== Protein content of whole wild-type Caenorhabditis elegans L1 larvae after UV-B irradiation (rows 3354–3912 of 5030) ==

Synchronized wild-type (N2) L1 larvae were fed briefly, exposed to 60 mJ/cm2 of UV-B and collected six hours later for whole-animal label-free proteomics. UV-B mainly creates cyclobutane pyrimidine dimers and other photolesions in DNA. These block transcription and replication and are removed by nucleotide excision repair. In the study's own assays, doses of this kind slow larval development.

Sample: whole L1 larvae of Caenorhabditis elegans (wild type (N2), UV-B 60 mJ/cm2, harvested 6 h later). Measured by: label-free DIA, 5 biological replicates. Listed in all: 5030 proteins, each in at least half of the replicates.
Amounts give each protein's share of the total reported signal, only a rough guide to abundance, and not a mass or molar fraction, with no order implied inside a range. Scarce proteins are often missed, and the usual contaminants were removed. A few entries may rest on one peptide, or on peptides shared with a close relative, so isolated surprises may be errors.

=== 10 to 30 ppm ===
* aap-1 Phosphoinositide 3-kinase adapter subunit
* abt-4 ABC Transporter family
* abts-3 Anion/Bicarbonate TranSporter family
* acbp-5 Acyl-Coenzyme A Binding Protein
* acl-11 ACyLtransferase-like
* acl-3 ACyLtransferase-like
* acl-6 Probable glycerol-3-phosphate acyltransferase, mitochondrial
* acl-7 ACyLtransferase-like
* acs-16 Fatty Acid CoA Synthetase family
* ada-2 ADA (Histone acetyltransferase complex) subunit
* add-1 Adducin-related protein 1
* afmd-2 Alpha/beta hydrolase fold-3 domain-containing protein
* algn-14 Asparagine Linked Glycosylation (ALG) homolog, Nematode
* alkb-8 ALKylated DNA repair protein AlkB homolog
* aqp-8 AQuaPorin or aquaglyceroporin related
* arrd-10 ARRestin Domain protein
* arrd-7 ARRestin Domain protein
* asd-1 RNA-binding protein ASD-1
* attf-3 AT hook Transcription Factor family
* B0001.3 DUF4210 domain-containing protein
* B0001.8 GTP pyrophosphokinase
* B0024.10 TUG ubiquitin-like domain-containing protein
* B0025.4 Chromatin modification-related protein MEAF6
* B0205.13 NADH dehydrogenase [ubiquinone] 1 alpha subcomplex subunit 1
* B0222.5 BPTI/Kunitz inhibitor domain-containing protein
* B0261.1 Myb-like domain-containing protein
* B0261.7 Zf-tcix domain-containing protein
* B0303.11 Solute carrier family 12 protein B0303.11
* B0334.4 PRELI/MSF1 domain-containing protein
* B0491.6 DNA helicase
* B0507.3 Mediator of RNA polymerase II transcription subunit 15
* B0507.8 Protein containing ALS2cr12 (ALS2CR12) signature
* bcs-1 BCS1 (Mitochondrial chaperone) homolog
* bed-1 BED-type zinc finger putative transcription factor
* bgal-2 Beta GALactosidase homolog
* blos-2 Biogenesis of lysosome-related organelles complex 1 subunit 2
* bmy-1 Boca/MESD chaperone for YWTD beta-propeller-EGF
* C01B10.9 Bis(5'-adenosyl)-triphosphatase
* C01G6.4 RING-type domain-containing protein
* C01H6.4 Flavin-containing monooxygenase
* C03H5.6 BTB domain-containing protein
* C04F12.1 Piwi domain-containing protein
* C04F5.8 tRNA (guanine(46)-N(7))-methyltransferase
* C04G6.4 Protein TIC
* C05D2.10 WD repeat-containing protein 37
* C06A5.3 PWWP domain-containing protein
* C06A6.2 MADF domain-containing protein
* C06G3.6 ZZ-type domain-containing protein
* C07H6.4 U2 snRNP-associated SURP motif-containing protein
* C10G8.8 HABP4_PAI-RBP1 domain-containing protein
* C13F10.7 CCHC-type domain-containing protein
* C15C6.3 YTH domain-containing protein
* C16D2.2 Neuropeptide-Like Protein
* C17B7.12 DUF19 domain-containing protein
* C17D12.3 PAW domain-containing protein
* C18B12.4 RING-type domain-containing protein
* C18F10.7 Ankyrin repeat domain-containing protein
* C18H7.11 CUB_2 domain-containing protein
* C23H3.3 K Homology domain-containing protein
* C24A3.4 Alpha-methylacyl-CoA racemase
* C25A11.2 BTB domain-containing protein
* C25E10.8 TIL domain-containing protein
* C25G6.3 AMP-dependent synthetase/ligase domain-containing protein
* C25H3.8 Uncharacterized protein
* C26B2.7 Cytochrome c oxidase assembly protein COX20, mitochondrial
* C26B9.3 Uncharacterized protein
* C27A12.7 RBR-type E3 ubiquitin transferase
* C27F2.9 JmjC domain-containing protein
* C27H6.9 Mitochondrial genome maintenance exonuclease 1
* C30F2.4 Neuropeptide-Like Protein
* C30H6.9 Altered inheritance of mitochondria protein 36, mitochondrial
* C33H5.8 RNA polymerase II-associated protein 3
* C34B2.5 TPR_REGION domain-containing protein
* C34C12.2 Fibronectin type-III domain-containing protein
* C34H4.2 CUB_2 domain-containing protein
* C35D10.12 Methyltransferase type 11 domain-containing protein
* C35D10.5 Ubiquinol-cytochrome c chaperone domain-containing protein
* C35E7.11 Glutamic acid-rich protein-like
* C38C3.4 non-specific serine/threonine protein kinase
* C39E9.12 SAP domain-containing protein
* C45G3.3 BPL/LPL catalytic domain-containing protein
* C46H11.2 Flavin-containing monooxygenase
* C47E12.2 ADP/ATP translocase
* C49A1.10 MARVEL domain-containing protein
* C49C8.2 TMhelix containing protein
* C49F5.7 Acyl carrier protein
* C49H3.6 Cortactin-binding protein-2 N-terminal domain-containing protein
* C50B6.3 DUF3452 domain-containing protein
* C50B6.7 Alpha-amylase
* C50B8.1 RRM domain-containing protein
* C53B4.4 PDZ Domain containing
* C53D5.5 Gamma-glutamyltranspeptidase 1
* C54E10.6 Protein MNN4-like
* C54E4.5 Inositol oxygenase
* C54G4.7 AB hydrolase-1 domain-containing protein
* C54G4.9 RAP domain-containing protein
* C56A3.6 EF-hand domain-containing protein
* C56G2.15 N-acetyltransferase domain-containing protein
* cat-1 Uncharacterized protein
* ccch-3 CCCH-type zinc finger putative transcription factor
* cdr-7 CaDmium Responsive
* cec-8 C.Elegans Chromodomain protein
* CELE_D1007.4 AD domain-containing protein
* CELE_D1014.4 t-SNARE coiled-coil homology domain-containing protein
* CELE_D1037.1 Protein SON
* CELE_D1043.1 Integrator complex subunit 7
* CELE_D1054.3 SGS domain-containing protein
* CELE_D2085.7 Integrase
* CELE_E01G4.6 CPG4 domain-containing protein
* CELE_F01D4.5 PHD-type domain-containing protein
* CELE_F08D12.3 CC domain-containing protein
* CELE_F08F3.4 L-threonine 3-dehydrogenase, mitochondrial
* CELE_F08G2.5 WW domain-containing protein
* CELE_F10E9.11 rRNA-processing protein FYV7
* CELE_F11C1.1 CHCH domain-containing protein
* CELE_F13D11.3 Protein-tyrosine-phosphatase
* CELE_F13G3.6 Glycosyltransferase 2-like domain-containing protein
* CELE_F13H10.5 glycerophosphocholine cholinephosphodiesterase
* CELE_F15E6.6 Xanthine dehydrogenase
* CELE_F17C11.10 WDHD1/CFT4 second beta-propeller domain-containing protein
* CELE_F19C7.2 Serine protease K12H4.7
* CELE_F23H11.4 Rho-GAP domain-containing protein
* CELE_F25E5.8 S39A8 protein
* CELE_F25H8.1 tRNA (guanine(9)-N(1))-methyltransferase
* CELE_F26E4.4 DNA-directed RNA polymerase III subunit RPC4
* CELE_F28C10.3 Protein kinase domain-containing protein
* CELE_F28E10.1 Flocculation protein FLO11-like
* CELE_F28H1.4 MARVEL domain-containing protein
* CELE_F30A10.9 PIN domain-containing protein
* CELE_F30H5.3 BPTI/Kunitz inhibitor domain-containing protein
* CELE_F33E11.3 Protein phosphatase 1 regulatory subunit 21 N-terminal domain-containing protein
* CELE_F33G12.7 Uncharacterized protein
* CELE_F34D10.4 C2H2-type domain-containing protein
* CELE_F35H10.2 SnoaL-like domain-containing protein
* CELE_F35H8.2 Glycosyltransferase family 92 protein
* CELE_F36A2.2 tRNA-dihydrouridine(16/17) synthase [NAD(P)(+)]
* CELE_F36D3.1 AUDH_Cupin domain-containing protein
* CELE_F38B7.2 CX domain-containing protein
* CELE_F38H4.3 BMERB domain-containing protein
* CELE_F39H12.1 Pericentrin
* CELE_F40F8.4 Fatty-acid and retinol-binding protein 1
* CELE_F41C3.8 MARVEL domain-containing protein
* CELE_F41E6.5 FMN hydroxy acid dehydrogenase domain-containing protein
* CELE_F41H10.3 RNA-directed RNA polymerase
* CELE_F43C11.7 RING-type domain-containing protein
* CELE_F43G9.12 GCF C-terminal domain-containing protein
* CELE_F44A2.3 Lipid-binding serum glycoprotein C-terminal domain-containing protein
* CELE_F45E1.1 KfrA_N domain-containing protein
* CELE_F45F2.10 ANK_REP_REGION domain-containing protein
* CELE_F46B6.4 Hflx-type G domain-containing protein
* CELE_F46C8.3 US6
* CELE_F46H5.2 Protein kinase domain-containing protein
* CELE_F47B7.2 Sulfhydryl oxidase
* CELE_F48G7.5 ShKT domain-containing protein
* CELE_F49E8.7 BACK domain-containing protein
* CELE_F49F1.7 ShKT domain-containing protein
* CELE_F49H12.3 Potassium channel tetramerisation-type BTB domain-containing protein
* CELE_F52C12.2 Probable ribosome biogenesis protein CELE_F52C12.2
* CELE_F52G2.3 RSD-2 N-terminal domain-containing protein
* CELE_F52G3.1 BAT2 N-terminal domain-containing protein
* CELE_F52H2.7 C2 domain-containing protein
* CELE_F53A2.3 Phosphoprotein
* CELE_F53B2.8 Coiled-coil domain-containing protein 86
* CELE_F53B3.5 Conserved plasma membrane protein
* CELE_F53C3.13 Phosphatidic acid phosphatase type 2/haloperoxidase domain-containing protein
* CELE_F55A11.6 GST C-terminal domain-containing protein
* CELE_F55A12.2 DUF1691 domain-containing protein
* CELE_F55D12.1 Uncharacterized protein
* CELE_F56A8.9 CAB39 protein
* CELE_F56C9.8 Secreted protein
* CELE_F56D2.5 RBR-type E3 ubiquitin transferase
* CELE_F56G4.6 Rod_C domain-containing protein
* CELE_F59A6.10 TIL domain-containing protein
* CELE_H05C05.2 SPK domain-containing protein
* CELE_H06H21.8 CHK kinase-like domain-containing protein
* CELE_H12D21.9 Uncharacterized protein
* CELE_H20J04.9 Methyltransferase domain-containing protein
* CELE_H21P03.2 Non-structural maintenance of chromosomes element 4
* CELE_H25P19.1 CUE domain-containing protein
* CELE_H28G03.1 RRM domain-containing protein
* CELE_K07C11.3 NTR domain-containing protein
* CELE_K07E3.1 Bromo domain-containing protein
* CELE_K07E8.7 Pseudouridine synthase
* CELE_K08E7.6 Myb_DNA-bind_5 domain-containing protein
* CELE_K09D9.1 DUF4130 domain-containing protein
* CELE_K11D2.5 Mitochondrial transcription termination factor family protein
* CELE_K11H12.5 DUF4276 family protein
* CELE_K12H6.6 TLC domain-containing protein
* CELE_M04G7.1 ShKT domain-containing protein
* CELE_M163.8 ShKT domain-containing protein
* CELE_M7.8 aralkylamine N-acetyltransferase
* CELE_R05A10.3 DUF148 domain-containing protein
* CELE_R05H10.3 Dot/Icm T4SS effector
* CELE_R07B7.9 Lipase_GDSL domain-containing protein
* CELE_R07E5.11 Intraflagellar transport protein 46 homolog
* CELE_R07E5.7 Uncharacterized protein
* CELE_R08E3.3 CCDC22 N-terminal domain-containing protein
* CELE_R08F11.1 Non-lysosomal glucosylceramidase
* CELE_R09F10.5 Neuronal small secreted protein
* CELE_R10E8.6 DUF38 domain-containing protein
* CELE_R11D1.10 FYVE-type domain-containing protein
* CELE_R12B2.2 Golgin-45
* CELE_R144.11 DUF5683 domain-containing protein
* CELE_R144.13 Coenzyme Q-binding protein COQ10 START domain-containing protein
* CELE_T02B11.4 DUF19 domain-containing protein
* CELE_T02B5.3 Carboxylic ester hydrolase
* CELE_T03F7.7 CRAL-TRIO domain-containing protein
* CELE_T04A8.8 Rad60/SUMO-like domain-containing protein
* CELE_T04C4.1 UDENN FNIP1/2-type domain-containing protein
* CELE_T04C9.1 Rho GTPase-activating protein 26
* CELE_T04H1.2 Tr-type G domain-containing protein
* CELE_T05A7.1 Uncharacterized protein
* CELE_T05C1.2 Protease III
* CELE_T05H4.4 NADH-cytochrome b5 reductase
* CELE_T08A11.1 DEP domain-containing protein
* CELE_T09A5.15 Small integral membrane protein 26
* CELE_T10H10.2 Sulfhydryl oxidase
* CELE_T12G3.2 Protein kinase domain-containing protein
* CELE_T13H5.1 Protein-tyrosine-phosphatase
* CELE_T15B7.1 Fibrinogen C-terminal domain-containing protein
* CELE_T16G1.5 CHK kinase-like domain-containing protein
* CELE_T16G1.6 CHK kinase-like domain-containing protein
* CELE_T19C4.1 Secretory carrier membrane protein
* CELE_T19E7.6 SCP2_2 domain-containing protein
* CELE_T20F5.7 RING-type domain-containing protein
* CELE_T21C9.6 Phosphoenolpyruvate synthase
* CELE_T21F4.1 Uncharacterized protein
* CELE_T22E5.1 Accessory protein 7b
* CELE_T22F3.2 Ubiquitin carboxyl-terminal hydrolase 36
* CELE_T23C6.4 Caprin-1_dimer domain-containing protein
* CELE_T23H2.3 Transcription termination factor 2
* CELE_T25G3.1 DUF4604 domain-containing protein
* CELE_W03A5.6 NET domain-containing protein
* CELE_W03F8.6 Secreted protein
* CELE_W04A4.5 INTegrator complex Subunit homolog
* CELE_W09C5.7 SAC domain-containing protein
* CELE_Y105E8A.21 C2H2-type domain-containing protein
* CELE_Y105E8A.25 DH domain-containing protein
* CELE_Y105E8A.3 Proton-coupled zinc antiporter SLC30A5
* CELE_Y12A6A.1 TPM domain-containing protein
* CELE_Y17G7B.17 Myeloid leukemia factor
* CELE_Y25C1A.8 Zinc finger Ran-binding domain-containing protein 2
* CELE_Y26E6A.3 Methyltransferase-like 26
* CELE_Y32F6A.4 Amino acid transporter transmembrane domain-containing protein
* CELE_Y34D9A.7 PSP proline-rich domain-containing protein
* CELE_Y37D8A.21 RRM domain-containing protein
* CELE_Y37D8A.25 PH domain-containing protein
* CELE_Y39B6A.37 Structural protein
* CELE_Y39E4B.10 Uncharacterized protein
* CELE_Y39G8B.2 NADP-dependent oxidoreductase domain-containing protein
* CELE_Y39H10A.6 CTLH domain-containing protein
* CELE_Y40B10A.9 Phospholipase B1, membrane-associated
* CELE_Y42A5A.3 FMRF-Like Peptide
* CELE_Y42G9A.2 Secreted protein
* CELE_Y46G5A.15 Uncharacterized protein
* CELE_Y47G6A.19 Zinc carboxypeptidase A 1
* CELE_Y50D4A.4 Mic1 domain-containing protein
* CELE_Y50D4B.4 PAW domain-containing protein
* CELE_Y50D7A.11 Uncharacterized protein
* CELE_Y50D7A.8 PDZ domain-containing protein
* CELE_Y51F10.11 Uncharacterized protein
* CELE_Y51H4A.5 Fungal lipase-type domain-containing protein
* CELE_Y51H7C.7 Nuclear nucleic acid-binding protein C1D
* CELE_Y52B11A.3 Cytochrome-b5 reductase
* CELE_Y53C12A.3 Protein YIPF
* CELE_Y53F4B.14 Protein PET100 homolog, mitochondrial
* CELE_Y54E10BR.3 RING-type E3 ubiquitin transferase
* CELE_Y54E5B.2 WD_REPEATS_REGION domain-containing protein
* CELE_Y55D9A.2 G-patch domain-containing protein
* CELE_Y55F3AM.11 Methyltransferase FkbM domain-containing protein
* CELE_Y55F3AR.1 Cytochrome OXidase assembly protein
* CELE_Y56A3A.31 SOSS complex subunit A homolog
* CELE_Y60A3A.8 DUF38 domain-containing protein
* CELE_Y64G10A.7 Multiple epidermal growth factor-like domains protein 6
* CELE_Y65B4A.2 Peptidase C1A papain C-terminal domain-containing protein
* CELE_Y66A7A.2 Ribonuclease P/MRP protein subunit POP5
* CELE_Y66D12A.8 STING ER exit protein
* CELE_Y67A10A.10 SXP/RAL-2 family protein Ani s 5-like cation-binding domain-containing protein
* CELE_Y67D8A.2 Phosphorylase b kinase regulatory subunit
* CELE_Y69A2AR.22 SCP domain-containing protein
* CELE_Y69A2AR.31 GDNF/GAS1 domain-containing protein
* CELE_Y69H2.15 BTB domain-containing protein
* CELE_Y6B3B.9 C2H2-type domain-containing protein
* CELE_Y70G10A.3 Solute carrier organic anion transporter family member
* CELE_Y71F9AL.12 Increased recombination centers protein 6
* CELE_Y71H2AM.3 E3 ubiquitin-protein ligase E3D
* CELE_Y73F8A.26 Leprecan-like alpha-helical domain-containing protein
* CELE_Y73F8A.5 Uncharacterized protein
* CELE_Y75B8A.14 GPN-loop GTPase 3
* CELE_Y80D3A.9 DUF833-domain-containing protein
* CELE_Y87G2A.2 Acyl-coenzyme A thioesterase 8
* CELE_Y92H12A.2 E3 ubiquitin-protein ligase
* CELE_ZC13.1 RING-type domain-containing protein
* CELE_ZC376.3 Carboxylesterase type B domain-containing protein
* CELE_ZK1128.4 General transcription factor IIH subunit 3
* CELE_ZK1248.11 E3 SUMO-protein ligase NSE2
* CELE_ZK1248.19 Beta-catenin-interacting ICAT domain-containing protein
* CELE_ZK484.4 Uncharacterized protein
* CELE_ZK616.3 CHCH domain-containing protein
* CELE_ZK896.5 CUB-like domain-containing protein
* CELE_ZK909.6 Secreted phosphoprotein 24
* cept-2 Choline/EthanolaminePhosphoTransferase
* cey-2 C. Elegans Y-box
* clec-150 C-type LECtin
* clec-178 C-type LECtin
* clec-3 C-type LECtin
* clec-49 C-type LECtin
* clec-53 C-type LECtin
* clec-7 C-type LECtin
* clh-4 Chloride channel protein
* cnt-1 Arf-GAP with ANK repeat and PH domain-containing protein cnt-1
* cnt-2 Arf-GAP with ANK repeat and PH domain-containing protein cnt-2
* col-98 COLlagen
* cox-10 Protoheme IX farnesyltransferase, mitochondrial
* cpd-2 CarboxyPeptidase D family
* cpr-8 Cysteine PRotease related
* crn-5 Exosome complex component RRP46 homolog
* crp-1 Cdc-42 Related Protein
* cyk-4 CYtoKinesis defect
* cyl-1 Cyclin L homolog cyl-1
* cyp-25a2 CYtochrome P450 family
* cyp-25a6 CYtochrome P450 family
* cyp-33c9 CYtochrome P450 family
* cyp-33e2 CYtochrome P450 family
* cyp-37b1 CYtochrome P450 family
* daf-19 RFX-like transcription factor daf-19
* daf-3 Smad protein daf-3
* dgk-4 Diacylglycerol kinase
* dhhc-6 Palmitoyltransferase
* dhs-2 DeHydrogenases, Short chain
* dhs-29 DeHydrogenases, Short chain
* die-1 Dorsal Intercalation and Elongation defect
* dmd-7 DM (Doublesex/MAB-3) Domain family
* dnc-5 DyNactin Complex component
* dnj-17 DNaJ domain (Prokaryotic heat shock protein)
* dpf-1 Dipeptidyl peptidase family member 1
* dpy-6 DumPY: shorter than wild-type
* drh-3 Dicer Related Helicase
* dsbn-1 Dysbindin protein homolog
* dsh-1 DiSHevelled related
* dus-2 DihydroUridine Synthase two homolog
* eaf-1 ELL Associated Factor homolog
* ears-2 Glutamyl(E) Amino-acyl tRNA Synthetase
* egl-18 Putative transcription factor egl-18
* egl-20 Wnt homolog
* ell-1 ELL transcription elongation factor homolog
* eor-1 EOR-1
* epc-1 Enhancer of PolyComb-like
* epg-9 Ectopic P Granules
* ercc-1 ERCC (DNA excision repair protein) homolog
* erh-2 Enhancer of rudimentary homolog 2
* exc-13 Excretory canal abnormal exc-13
* fbxa-128 F-box A protein
* fbxa-136 F-box A protein
* fbxa-157 F-box A protein
* fbxa-4 F-box A protein
* fbxa-63 F-box A protein
* fbxa-79 F-box A protein
* fhod-1 Formactin
* fipr-22 FIP (Fungus-Induced Protein) Related
* fipr-24 FIP (Fungus-Induced Protein) Related
* fkh-9 Forkhead transcription factor fkh-9
* flp-33 FMRF-Like Peptide
* fpn-1.1 FerroPortiN
* fre-1 NADPH-dependent diflavin oxidoreductase 1
* frm-2 FERM domain (Protein4.1-ezrin-radixin-moesin) family
* frm-3 FERM domain (Protein4.1-ezrin-radixin-moesin) family
* fzr-1 FiZzy Related family
* gad-3 Probable aldehyde oxidase gad-3
* gadr-6 Protein zer-1 homolog
* gbh-2 Gamma Butyrobetaine Hydroxylase
* gcc-1 Grip (GRIP) and Coiled-Coil domain containing protein related
* gip-1 Gamma-tubulin complex component
* glb-10 GLoBin related
* glb-19 GLoBin related
* glb-24 GLoBin related
* glb-25 GLoBin related
* glna-2 Putative glutaminase 2
* gst-14 Glutathione S-Transferase
* gst-21 Glutathione S-Transferase
* hot-5 Homolog of Odr-2 (Two)
* hpo-11 Protein kinase domain-containing protein
* hpo-35 PB1 domain-containing protein
* hsf-1 Heat shock transcription factor hsf-1
* hsp-16.1 Heat shock protein Hsp-16.1/Hsp-16.11
* hum-2 Heavy chain, Unconventional Myosin
* igeg-2 IG (Immunoglobulin), EGF and transmmembrane domain
* ikb-1 I Kappa B homolog
* imp-3 IntraMembrane Protease (IMPAS) family
* kin-4 Protein KINase
* klf-1 Kruppel-like factor 1
* knl-3 Kinetochore NuLl
* kxd-1 KXDl (KxDL) motif containing homolog
* laat-1 Lysosome Associated Amino acid Transporter
* lact-4 Beta-LACTamase domain containing
* larp-5 LARP (RNA binding La related protein) homolog
* ldb-1 LIM domain-binding protein 1
* lgg-2 Protein lgg-2
* lgl-1 LGL-1
* lir-1 LIn-26 Related
* lmd-1 LysM Domain (Peptidoglycan binding) protein
* lmtr-3 Late endosomal/lysosomal adaptor, Mapk (MAPK) and mToR (MTOR) activator homolog
* lnp-1 Endoplasmic reticulum junction formation protein lunapark-1
* lpd-3 LiPid Depleted
* lurp-1 LU (Ly6 Urokinase plasminogen) domain Receptor-related Protein
* madf-11 MADF domain transcription factor
* madf-3 MADF domain transcription factor
* mans-3 alpha-1,2-Mannosidase
* math-20 MATH (Meprin-associated Traf homology) domain containing
* math-34 MATH (Meprin-associated Traf homology) domain containing
* max-1 MAX-1A
* mboa-3 Lysophospholipid acyltransferase
* mcrs-1 MCRS1 (Microtubule-binding MiCRoSpherule Protein 1) homolog
* mdt-18 Mediator of RNA polymerase II transcription subunit 18
* mdt-20 Mediator of RNA polymerase II transcription subunit 20
* mdt-26 TFIIS N-terminal domain-containing protein
* mec-9 Kunitz/Bovine pancreatic trypsin inhibitor domain protein
* mel-26 Protein maternal effect lethal 26
* mff-2 Mitochondrial Fission Factor
* mics-1 Mitochondrial scaffolding protein 1
* mlc-6 Myosin Light Chain
* mlt-3 SAM domain-containing protein
* mml-1 Protein WBSCR14 homolog
* mrp-3 Uncharacterized protein
* mth-1 MeTHuselah (Drosophila aging-associated GPCR) homolog
* mut-16 MUTator
* nep-21 Neprilysin-21
* nhr-46 Nuclear Hormone Receptor family
* nhr-48 Nuclear hormone receptor family member nhr-48
* nhr-84 Nuclear Hormone Receptor family
* nhr-86 Nuclear hormone receptor family member nhr-86
* nlg-1 Neuroligin-1
* noah-2 NOmpA Homolog (Drosophila nompA: no mechanoreceptor potential A)
* npp-26 Nuclear Pore complex Protein
* oac-32 O-ACyltransferase homolog
* obr-1 Oxysterol-binding protein
* par-2 Uncharacterized protein
* par-3 Partitioning defective protein 3
* pars-2 Prolyl Amino-acyl tRNA Synthetase
* pde-3 Probable 3',5'-cyclic phosphodiesterase pde-3
* pdf-2 Pigment dispersing factor homolog pdf-2
* pfs-2 pre-mRNA 3' end processing protein pfs-2
* pgp-10 P-GlycoProtein related
* pgp-14 P-glycoprotein 14
* phat-6 PHAryngeal gland Toxin-related
* phf-14 PHd Finger family
* phf-30 PHd Finger family
* pho-4 Intestinal acid PHOsphatase
* pkg-2 Protein Kinase, cGMP-dependent
* pmp-2 Peroxisomal Membrane Protein related
* pmp-3 Peroxisomal Membrane Protein related
* pmp-4 Peroxisomal Membrane Protein related
* ppfr-1 Serine/threonine-protein phosphatase 4 regulatory subunit 1
* pph-1 Serine/threonine-protein phosphatase
* pqn-31 Prion-like-(Q/N-rich)-domain-bearing protein
* pqn-42 Prion-like-(Q/N-rich)-domain-bearing protein
* pri-1 DNA primase small subunit
* prmt-6 PRotein arginine MethylTransferase
* prx-3 PeRoXisome assembly factor
* ptp-3 Tyrosine-protein phosphatase Lar-like
* pud-3 5C820
* pvf-1 PDGF/VEGF growth factor related
* rars-2 Arginyl(R) Amino-acyl tRNA Synthetase
* rbr-2 Lysine-specific demethylase rbr-2
* rep-1 Rab proteins geranylgeranyltransferase component A 1
* rgl-1 Ral guanine nucleotide dissociation stimulator-like 1
* rgs-4 Regulator of G protein Signaling
* rilp-1 RILP (Rab7-Interacting Lysosomal Protein) homolog
* rrc-1 GTPase-activating protein rrc-1
* rrf-1 RNA-dependent RNA polymerase Family
* rsd-6 Tudor domain-containing protein
* rsy-1 Regulator of SYnapse formation
* sam-4 BLOC-1-related complex subunit 5
* sand-1 SAND endocytosis protein family
* sas-7 Spindle assembly abnormal protein 7
* sax-2 Sensory AXon guidance
* sbp-1 Sterol regulatory element binding protein sbp-1
* scc-1 Sister chromatid cohesion protein 1
* scc-2 Nipped-B-like protein scc-2
* scd-1 Suppressor of Constitutive Dauer formation
* scp-1 SREBP Cleavage activating Protein (SCAP) homolog
* sec-12 Yeast SEC homolog
* sek-6 SAPK/ERK kinase
* sfxn-2 Sideroflexin
* sfxn-5 Sideroflexin-5
* skpo-2 ShK domain and PerOxidase domain containing protein
* skr-2 Skp1-related protein
* skr-20 Skp1-related protein
* slc-25a42 SLC (SoLute Carrier) homolog
* slc-36.5 SLC (SoLute Carrier) homolog
* sld-5 DNA replication complex GINS protein SLD5
* slo-1 Calcium-activated potassium channel slo-1
* smg-3 Suppressor with Morphological effect on Genitalia
* smg-8 Nonsense-mediated mRNA decay factor SMG8
* snb-2 SyNaptoBrevin related
* snpc-1.1 SNAPc (Small Nuclear RNA Activating Complex) homolog
* snpc-3.4 SNAPc (Small Nuclear RNA Activating Complex) homolog
* snt-4 SyNapTotagmin
* snx-27 Sorting NeXin
* sod-4 Extracellular superoxide dismutase [Cu-Zn]
* somi-1 Zinc finger protein somi-1
* spin-1 SPINster (Drosophila lysosomal permease) homolog
* spp-1 SaPosin-like Protein family
* srgp-1 Slit-Robo GAP homolog
* srp-3 Serine or cysteine protease inhibitor
* stau-1 STAUfen (DsRNA binding protein) homolog
* suco-1 SUn (SUN) domain Containing Ossification factor homolog
* suds-3 DUF2040 domain-containing protein
* sul-2 SULfatase domain protein
* sulp-8 SULfate Permease family
* syg-2 Synaptogenesis protein syg-2
* sym-4 WD repeat-containing protein 44
* syx-18 t-SNARE coiled-coil homology domain-containing protein
* taf-5 Transcription initiation factor TFIID subunit 5
* taf-8 TAF (TBP-associated transcription factor) family
* tag-325 WW domain-containing protein tag-325
* tag-349 RBR-type E3 ubiquitin transferase
* tag-353 Ubiquitin-like domain-containing protein
* tag-53 Putative protein tag-53
* tba-9 Tubulin alpha chain
* tbb-6 Tubulin beta chain
* tbc-11 Rab GTPase-activating protein tbc-11
* tbc-2 TBC (Tre-2/Bub2/Cdc16) domain family
* tbc-9 TBC (Tre-2/Bub2/Cdc16) domain family
* TFIIE-beta Transcription initiation factor IIE subunit beta
* tol-1 TOLl (Drosophila) family
* tost-1 Protein tost-1
* trpa-1 Transient receptor potential cation channel subfamily A member 1 homolog
* trpp-1 TRansport Protein Particle
* trpp-12 TRansport Protein Particle
* trpp-6 TRansport Protein Particle
* trx-2 Probable thioredoxin-2
* tsp-11 Tetraspanin
* twk-8 TWiK family of potassium channels
* ubc-19 UBiquitin Conjugating enzyme
* ucp-4 UnCoupling Protein (Mitochondrial substrate carrier)
* ugt-10 UDP-GlucuronosylTransferase
* ugt-12 UDP-GlucuronosylTransferase
* ugt-2 UDP-GlucuronosylTransferase
* ugt-21 UDP-glucuronosyltransferase
* ugt-39 UDP-GlucuronosylTransferase
* ugt-45 UDP-GlucuronosylTransferase
* ugt-5 UDP-glucuronosyltransferase
* ugt-61 UDP-glucuronosyltransferase
* unc-10 Rab-3-interacting molecule unc-10
* unc-122 Olfactomedin-like domain-containing protein
* unc-69 Short coiled-coil protein homolog
* usp-3 Ubiquitinyl hydrolase 1
* vab-3 Paired box protein 6 homolog
* ver-2 Protein ver-2
* vps-15 Related to yeast Vacuolar Protein Sorting factor
* vps-39 Vacuolar protein sorting-associated protein 39 homolog
* vps-51 Vacuolar protein sorting-associated protein 51 homolog
* wago-4 Argonaute protein wago-4
* xrep-4 F-box domain-containing protein
* Y45G12B.2 Zinc finger protein-like 1 homolog
* zip-12 BZIP transcription factor family
* ZK370.6 Uncharacterized protein ZK370.6
* ztf-3 Zinc finger putative Transcription Factor family